**Chlorocebus sabaeus SCYL1 SCY1 like pseudokinase 1 [A0A0D9R645]**

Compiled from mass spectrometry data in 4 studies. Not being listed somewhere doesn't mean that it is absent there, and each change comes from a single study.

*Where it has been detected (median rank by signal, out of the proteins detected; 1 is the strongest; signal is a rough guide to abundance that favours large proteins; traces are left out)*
• Vero E6 cells; #1300 of 5100 (2 studies, 1000 to 1500)
• Vero E6 cells (Chlorocebus sabaeus with Severe acute respiratory syndrome coronavirus 2); #1300 of 4400 (3 studies, 1300 to 3100)
• COS-7 cells; #2800 of 7900 (1 study)